== ymfI – Uncharacterized oxidoreductase YmfI, Bacillus subtilis ==

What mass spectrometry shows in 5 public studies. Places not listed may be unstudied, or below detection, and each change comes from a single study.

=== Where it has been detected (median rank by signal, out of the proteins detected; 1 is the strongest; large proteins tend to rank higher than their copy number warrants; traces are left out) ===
cultured cells	#1100 of 1700 (5 studies, 900 to 1300)

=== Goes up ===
Bacillus subtilis PY79 cells with clean deletion of rsbRA-rsbS and all other stressosome components | 3% ethanol (60 min) vs untreated, in stressosome deletion strain | 1.9x (n=3)
Bacillus subtilis PY79 cells with stop codons in rsbRA and rsbS and deletion of other stressosome components | 3% ethanol (60 min) vs untreated, in rsbRA/rsbS stop-codon strain | 1.7x (n=3)